# Mus musculus Telomerase RNA component interacting RNase (Trir)

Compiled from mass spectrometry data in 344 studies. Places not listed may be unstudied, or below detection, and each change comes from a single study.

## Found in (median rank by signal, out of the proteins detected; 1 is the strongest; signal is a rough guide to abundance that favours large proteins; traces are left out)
• pancreatic cancer cells — #720 of 7100 (1 study)
• hepatoma cells — #1100 of 8600 (1 study)
• bone marrow inflammatory monocytes — #1100 of 6700 (1 study)
• marginal zone B cells — #960 of 4900 (1 study)
• splenic marginal zone B cells — #970 of 4900 (1 study)
• spinal cord stem cell cultures — #1200 of 7700 (1 study)
• neural progenitor cells — #1000 of 4600 (2 studies, 820 to 1200)
• pancreatic epithelial cells — #1100 of 5400 (1 study)
• γδT17 cells — #1200 of 6100 (1 study)
• neuroblastoma tumor — #1500 of 8200 (2 studies, 910 to 2200)
• MutuDC cells — #1400 of 6400 (1 study)
• small cell lung cancer cells — #1300 of 5700 (1 study)
• CD4+ T cells — #1400 of 6600 (8 studies, middle half 920 to 2100)
• pluripotent stem cells — #1500 of 7000 (1 study)
• cortex — #1500 of 6700 (1 study)
• bone marrow monocytes — #1200 of 4100 (1 study)
• femur — #1500 of 6200 (1 study)
• Neuro-2a cells — #1600 of 6900 (3 studies, 1300 to 1800)
• microglia — #1600 of 6700 (6 studies, 800 to 3900)
• leukemia stem cells — #1500 of 6100 (2 studies, 1300 to 1700)
• peritoneal exudate cells — #1400 of 4700 (1 study)
• pelvis — #1600 of 6100 (1 study)
• hematopoietic progenitor cells — #1700 of 6600 (1 study)
• lymph node T cells — #1800 of 7000 (1 study)
• Hoxb8-FL cells — #1100 of 2600 (1 study)
• BV-2 cells — #1700 of 6200 (3 studies, 1500 to 1900)
• forearm bone — #1700 of 6400 (1 study)
• CD8+ T cells — #1800 of 6700 (12 studies, middle half 1200 to 2400)
• colon — #1900 of 7500 (5 studies, 1500 to 5000)
• embryonic cerebral cortex — #1700 of 6200 (2 studies, 1700 to 1800)
• naive CD4+ T cells — #1100 of 2300 (2 studies, 970 to 1200)
• MPC3 cells — #1100 of 2500 (1 study)
• cultured microglia — #1900 of 7000 (1 study)
• spleen B cells — #1800 of 5900 (2 studies, 1700 to 1900)
• neural retina — #1900 of 6200 (2 studies, 1800 to 2000)
• KPK cells — #1500 of 3700 (1 study)
• cortical neurons (Mus musculus with West Nile virus) — #1700 of 4800 (1 study)
• cerebellum — #2000 of 6300 (6 studies, 1600 to 4300)
• induced regulatory T cells — #1600 of 3800 (1 study)
• spinal cord neural stem cells — #1900 of 5400 (1 study)
• CLU177 cells — #1600 of 4100 (1 study)
• activated B cells — #2200 of 7800 (2 studies, 1900 to 2600)
• large intestine — #2200 of 7300 (1 study)
• cortical projection neurons — #970 of 1400 (1 study)
• KP-1 cells — #1600 of 3600 (1 study)
• thymus — #2300 of 7900 (2 studies, 2000 to 2600)
• MEF cells — #1900 of 5100 (1 study)
• blood progenitor cells — #2400 of 8300 (1 study)
• cortical neurons — #2100 of 6200 (4 studies, 1100 to 2800)
• activated splenocytes — #1900 of 5000 (1 study)
• synovial fluid cells — #1500 of 3100 (1 study)
• embryo head — #2300 of 7400 (1 study)
• T cells — #2100 of 6100 (3 studies, 1300 to 2100)
• E0771 cells — #2100 of 6000 (1 study)
• B cells — #2100 of 6000 (3 studies, 1500 to 4800)
• head — #2100 of 5800 (1 study)
• tenocytes — #2100 of 6200 (1 study)
• liver sinusoidal endothelial cells — #2200 of 6500 (1 study)
• muscle stem cells — #2100 of 5900 (2 studies, 1600 to 2600)
• lung adenocarcinoma cells — #2100 of 5500 (1 study)
• spleen — #2300 of 7000 (10 studies, middle half 1500 to 3000)
• natural killer cells — #1900 of 4600 (2 studies, 1500 to 2300)
• small intestine — #2000 of 5200 (1 study)
• bone marrow neutrophils — #1700 of 3700 (2 studies, 1500 to 2000)
• embryonic fibroblasts — #2300 of 6400 (17 studies, middle half 2100 to 2600)
• neural stem cells — #1800 of 4000 (3 studies, 1100 to 2600)
• astrocytes — #2400 of 6800 (2 studies, 1600 to 3200)
• blood basophils — #1800 of 3700 (1 study)
• posterior presomitic mesoderm — #2500 of 7400 (1 study)
• RAW264.7 cells (Mus musculus with Streptococcus suis) — #1600 of 2800 (1 study)
• retina — #2000 of 4500 (7 studies, 310 to 3000)
• pancreatic cancer organoids — #2100 of 5100 (1 study)
• embryo — #2200 of 5700 (1 study)
• olfactory bulb — #1800 of 3600 (1 study)
• mammary tumor cells — #1600 of 2700 (1 study)
• pre-B cells — #1700 of 3100 (1 study)
• bone marrow — #2700 of 7600 (2 studies, 2500 to 2900)
• brain endothelial cells — #1700 of 3100 (2 studies, 1500 to 1900)
• morula — #2000 of 4300 (2 studies, 740 to 3400)
• forebrain excitatory neurons — #2100 of 4700 (1 study)
• AML cells — #2300 of 5600 (1 study)
• lens — #1800 of 3100 (2 studies, 1500 to 2000)
• cardiac endothelial cells — #1500 of 2100 (1 study)
• embryonic stem cells — #2300 of 5200 (19 studies, middle half 1700 to 3200)
• NIH-3T3 cells — #2400 of 5700 (5 studies, 1900 to 3400)
• podocytes — #2900 of 7400 (1 study)
• CGR8 cells — #2600 of 6000 (1 study)
• kidney medullary cells — #2200 of 4200 (1 study)
• peritoneal mast cells — #2300 of 4700 (1 study)
• bone marrow-derived macrophages — #2700 of 6300 (5 studies, 2400 to 3400)
• blastocyst — #2500 of 5200 (2 studies, 2100 to 2900)
• B16-F10 cells — #3000 of 7400 (1 study)
• cytotoxic T cells — #2800 of 6600 (5 studies, 1800 to 3000)
• aorta — #2400 of 4800 (1 study)
• intestine — #3100 of 7600 (3 studies, 2500 to 4500)
• Th17 cells — #2800 of 6000 (1 study)
• mIMCD-3 cells — #2500 of 5100 (2 studies, 2200 to 2900)
• AML12 cells — #2300 of 4100 (3 studies, 1500 to 2600)
• immortalized macrophages — #2100 of 3400 (2 studies, 980 to 3200)
• immortalized bone marrow-derived macrophages — #2400 of 4400 (5 studies, 1900 to 4100)
• anterior presomitic mesoderm — #3100 of 7500 (1 study)
• somites — #3100 of 7500 (1 study)
• soleus muscle — #2500 of 4900 (2 studies, 2000 to 3000)
• calvaria — #2500 of 4600 (1 study)
• intestinal organoids — #2700 of 5300 (2 studies, 2500 to 2900)
• kidney glomerulus — #3400 of 8800 (1 study)
• hepatocytes — #3000 of 6600 (3 studies, 880 to 5200)
• Th2 cells — #3100 of 7200 (2 studies, 3000 to 3200)
• lung tumor — #2500 of 4400 (1 study)
• ovary — #3300 of 7900 (1 study)
• Hoxb8 progenitor cells — #2600 of 4800 (1 study)
• kidney — #3000 of 6300 (10 studies, middle half 2300 to 3900)
• submandibular gland — #2300 of 3600 (1 study)
• lung neutrophils — #2400 of 3800 (1 study)
• spinal cord macrophages — #3500 of 8400 (1 study)
• spermatogonia — #3000 of 5900 (2 studies, 1900 to 4000)
• colon epithelial cells — #3200 of 6800 (3 studies, 2300 to 5100)
• hypothalamus — #3200 of 7100 (3 studies, 2500 to 4700)
• skeletal muscle — #3400 of 7500 (2 studies, 3300 to 3400)
• brown adipose tissue — #3200 of 7000 (2 studies, 3100 to 3300)
• Ba/F3 cells — #2800 of 5300 (2 studies, 2500 to 3200)
• pancreatic islets — #3000 of 5900 (3 studies, 2100 to 3400)
• testis — #3500 of 7800 (4 studies, 3000 to 5000)
• glomeruli — #4000 of 9700 (1 study)
• lung — #3300 of 6600 (11 studies, middle half 3200 to 4100)
• liver — #3200 of 6300 (28 studies, middle half 2900 to 3500)
• neocortex — #2900 of 5100 (1 study)
• glomerulus — #3200 of 6100 (3 studies, 1500 to 3600)
• pancreas — #3500 of 7400 (2 studies, 2700 to 4300)
• sublingual gland — #2500 of 3900 (1 study)
• blood myeloid cells — #3200 of 6000 (1 study)
• hippocampus — #2900 of 5000 (5 studies, 1400 to 4400)
• round spermatids — #3200 of 6100 (2 studies, 2800 to 3700)
• LLC cells — #3100 of 5500 (1 study)
• lung fibroblasts — #3500 of 7100 (1 study)
• GT1-7 cells — #2500 of 3700 (1 study)
• mast cells — #3400 of 6600 (1 study)
• subcutaneous white adipose tissue — #3500 of 7100 (2 studies, 2800 to 4200)
• cecum — #2700 of 4200 (1 study)
• peritoneal macrophages — #3500 of 6800 (1 study)
• visceral adipose tissue — #4000 of 8700 (1 study)
• preMegE bone marrow progenitors — #2800 of 4200 (1 study)
• gastruloids — #3000 of 5000 (1 study)
• alveolar macrophages — #2700 of 4000 (1 study)
• heart — #3000 of 4900 (3 studies, 2300 to 4600)
• glomerular endothelial cells — #2700 of 4000 (1 study)
• fibroblasts — #3500 of 6400 (2 studies, 2000 to 5000)
• BMA3.1A7 cells — #3300 of 5500 (1 study)
• kidney tubules — #3600 of 6600 (1 study)
• gonadal adipose tissue — #3600 of 6400 (1 study)
• stomach — #4000 of 7700 (2 studies, 3800 to 4300)
• paw skin — #3800 of 6900 (2 studies, 3600 to 4000)
• bEnd.3 cells — #3400 of 5300 (2 studies, 3200 to 3500)
• Paneth cells — #3200 of 4600 (1 study)
• cancer-associated fibroblasts — #3500 of 5500 (1 study)
• B16 cells — #3500 of 5600 (1 study)
• subcutaneous adipose tissue — #4400 of 8700 (1 study)
• prefrontal cortex — #3900 of 6400 (1 study)
• brain — #4200 of 7400 (11 studies, middle half 3100 to 4500)
• splenic red pulp macrophages — #3900 of 6400 (1 study)
• ML-1 cells — #4100 of 7100 (1 study)
• RAW264.7 cells — #3700 of 5500 (2 studies, 3300 to 4100)
• skin fibroblasts — #3600 of 5400 (1 study)
• spinal cord — #4100 of 6900 (1 study)
• C2C12 cells — #4000 of 6100 (2 studies, 3100 to 5000)
• hippocampal neurons — #4600 of 8000 (1 study)
• spermatocytes — #4400 of 7000 (1 study)
• cerebral cortex — #4400 of 6800 (5 studies, 3500 to 4900)
• dorsal root ganglion — #4600 of 7500 (2 studies, 2700 to 6600)
• IMG microglial cells — #4700 of 7700 (2 studies, 4600 to 4900)
• thoracic aorta — #4900 of 7900 (1 study)
• intestinal epithelial cells — #4800 of 7300 (1 study)
• gonadal white adipocytes — #5200 of 7600 (1 study)
• thalamus — #6100 of 8800 (1 study)
• striatum — #6100 of 8800 (1 study)

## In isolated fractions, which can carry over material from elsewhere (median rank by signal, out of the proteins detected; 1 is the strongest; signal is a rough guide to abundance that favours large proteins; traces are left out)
• embryonic stem cells, nucleus — #370 of 6700 (1 study)
• embryonic fibroblasts, chromatin gradient fraction 2 — #290 of 1900 (1 study)
• embryonic stem cells, acid-extracted histones — #280 of 1200 (1 study)
• embryonic stem cells, nuclear extract — #870 of 3800 (1 study)
• embryonic stem cells, chromatin — #1000 of 4200 (3 studies, 480 to 1300)
• RAW264.7 cells, phagosomes — #820 of 2800 (1 study)
• early differentiated embryonic stem cells, chromatin — #1200 of 4200 (1 study)
• bone marrow neutrophils, neutrophil extracellular traps — #1400 of 4600 (1 study)
• brain microvessels, microvascular fragments — #2300 of 9100 (1 study)

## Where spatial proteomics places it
• nucleus, non-chromatin — E14TG2a cells
• nucleus — liver

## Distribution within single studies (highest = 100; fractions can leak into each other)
• blastocyst 100, morula 38, 8-cell embryo 32, 4-cell embryo 22, down to late 1-cell embryo 14
• microglia 100, BV-2 cells 31, cultured microglia 22
• cerebellum 100, hippocampus 39, cerebral cortex 36
• kidney 100, small intestine 91, liver 90, large intestine 84, down to subcutaneous white adipose tissue 31
• fractions of 4T1 cells: large extracellular vesicles 100, 2800 g pellet 99, small extracellular vesicles 31, blebbisomes 23

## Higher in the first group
• trametinib plus nintedanib (3 days) vs untreated — secreted proteins in concentrated culture supernatant of mouse 9091 pancreatic cancer cells — 2-fold (n=3)
• trametinib plus nintedanib (7 days) vs untreated — secreted proteins in concentrated culture supernatant of mouse 9091 pancreatic cancer cells — 2.1-fold (n=3)
• NOD vs B6 strain background — mouse embryonic stem cell lines cultured in 2i medium without feeders — 1.3-fold (n=9)
• 48 h vs 0 h — mouse embryonic stem cell-derived gastruloids — 1.5-fold (n=3)
• LPS (24 h) vs untreated, in wild type cells — immortalized adult-derived mouse microglial (IMG) cells — 2-fold (n=3)
• wild-type Citrobacter rodentium infection vs uninfected — intestinal epithelial cells isolated from the colon of mice — 1.7-fold (n=2)
• LPS (100 ng/ml, 24 h) vs untrained — macrophages differentiated in culture from mouse Hoxb8 progenitors with M-CSF — 1.6-fold (n=4)
• Mettl9 knockout vs wild type — neural stem cells differentiated in culture from mouse E14 embryonic stem cells — 1.6-fold (n=3)
• valinomycin vs vehicle — mouse NIH-3T3 fibroblasts — 1.9-fold (n=3)
• Pkp2 conditional knockout vs control — right ventricle of mice — 1.4-fold (n=5)
• round spermatids vs late diplotene spermatocytes — sorted male germ cells from mouse testis — 1.7-fold (n=3)

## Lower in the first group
• TLR9 ligand added vs none, in wild-type B cells stimulated with anti-IgM and anti-CD40 — splenic CD23+ B cells from mice, purified and stimulated in vitro — 1.7-fold (n=4)
• TLR9 ligand added vs none, in Rock1 knockout B cells stimulated with anti-IgM and anti-CD40 — splenic CD23+ B cells from mice, purified and stimulated in vitro — 1.6-fold (n=4)
• methyl beta-cyclodextrin (6 h) vs vehicle — membrane fraction of bone marrow cells from INR leukemic mice cultured ex vivo — 1.7-fold (n=3)
• Compound 27 Elovl1 inhibitor (7 days) vs vehicle — membrane fraction of bone marrow cells from INR leukemic mice co-cultured with bone marrow endothelial cells — 2.1-fold (n=3)
• 4 weeks vs 1 week of age — brain of C57BL/6J mice — 1.7-fold (n=9)
• CRM12 C. rodentium-attached cells (6 dpi) vs uninfected — EpCAM+ colonic epithelial cells sorted from distal colon of C57BL/6 mice — 1.5-fold (n=3)
• CYLD-deficient vs wild-type, day 3 of reprogramming — mouse embryonic fibroblasts and early iPSC colonies during reprogramming with Yamanaka factors — 2.1-fold (n=3)
• CYLD-deficient vs wild-type, day 4 of reprogramming — mouse embryonic fibroblasts and early iPSC colonies during reprogramming with Yamanaka factors — 2-fold (n=3)
• serum/LIF steady state vs 2iL ground state — mouse E14Tg2a embryonic stem cells — 1.9-fold (n=3)
• 2iL to serum/LIF for 7 days vs 2iL — mouse E14Tg2a embryonic stem cells — 1.5-fold (n=3)
• Mycobacterium tuberculosis infection (MOI 5, 24 h) vs uninfected — J774.2 mouse macrophage cells — 1.8-fold (n=3)
• 4 weeks vs 1 week of age — kidney of C57BL/6J mice — 1.6-fold (n=10)
• postnatal day 1 vs embryonic day 15.5, wild type — whole lenses of postnatal day 1 C57BL/6J mice vs whole lenses of embryonic day 15.5 C57BL/6J mice — 1.7-fold (n=3)
• day 3 vs day 1 after plating, Erk1 R84H — NIH3T3 mouse fibroblast stable clones expressing human Erk1 — 1.9-fold (n=3)
• 24 h 2D culture of primary hepatocytes vs whole liver — primary hepatocytes isolated from liver of adult male C57BL/6NTac mice and 2D-cultured vs liver of adult male C57BL/6NTac mice — 1.8-fold (n=8)
• activated (CD11a-positive) vs control (CD11a-negative) CD4+ T cells, in P2rx7 knockout mice — flow-sorted splenic CD4+ T cells from Plasmodium chabaudi-infected mice at day 6 of infection — 1.6-fold (n=3)
• cold (5 °C) vs thermoneutral (30 °C), 3 weeks — subcutaneous white adipose tissue of male C57BL/6J mice — 1.5-fold (n=5)

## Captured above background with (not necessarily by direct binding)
• CBX1 reader-BASU pull-down vs nuclear BASU alone — streptavidin pull-downs of nuclear lysates from mouse embryonic stem cells expressing BASU-tagged constructs — 2.1-fold (n=4)
• EU-labelled vs no-EU control, 6 h of NANOG degradation — EU-RNA click-chemistry pull-downs from mouse embryonic stem cells — quantified only in EU 6 h (n=3)
• mTurbo-RBM7 (10 min biotin) vs untagged cells (10 min biotin) — streptavidin pull-downs from mouse embryonic stem cells — 3.2-fold (n=3)
• anti-ARGLU1 pull-down vs IgG, both dexamethasone-treated — RIME antibody pull-downs from mouse Neuro-2a cells — 12-fold (n=2)

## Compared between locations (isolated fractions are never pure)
• cerebellum vs frontal cortex — Mus musculus — 2.2-fold higher (n=8)
• nucleus vs cytosol — mouse neural stem cells — 1.8-fold higher (n=4)

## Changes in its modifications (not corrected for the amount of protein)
• S21 phosphorylation (Q9D735): ruxolitinib and EPO vs EPO alone, wild-type JAK2 — mouse Ba/F3 pro-B cells expressing JAK2 — 1.7-fold lower (n=4)
• S43 phosphorylation (Q9D735): Fgfr2 lacking exon 18 overexpression vs GFP — mouse NMuMG mammary epithelial cells stably expressing the indicated construct — quantified only in Fgfr2-dE18 (n=4)
• S46 phosphorylation (Q9D735): 24 h of epiblast-like cell induction vs untreated — mouse embryonic stem cells (E14TG2a) differentiated towards epiblast-like cells — 32-fold lower (n=4)
• T135 phosphorylation (Q9D735): pilocarpine-induced status epilepticus vs mock treatment, both 4 h after, diazepam given to both — hippocampus of adult male C57BL/6N mice — 1.4-fold lower (n=4)